Nicol1 – NELL2-interacting cell ontogeny regulator 1, Mus musculus

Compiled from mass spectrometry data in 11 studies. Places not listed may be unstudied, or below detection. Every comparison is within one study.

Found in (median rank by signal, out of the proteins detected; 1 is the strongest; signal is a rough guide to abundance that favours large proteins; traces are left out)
* cerebrospinal fluid | #220 of 1100 (7 studies, 120 to 430)
* amniotic fluid | #300 of 530 (1 study)
* blood plasma | #720 of 2400 (1 study)
* cerebral cortex | #4700 of 7700 (2 studies, 3900 to 5500)

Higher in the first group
* iRhom1 knockout vs wild type — secretome of primary mouse neurons in culture — 1.6x (n=6)

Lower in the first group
* 18 months vs 3 months of age, A30P transgenic — cerebrospinal fluid of mice — 1.6x (n=6)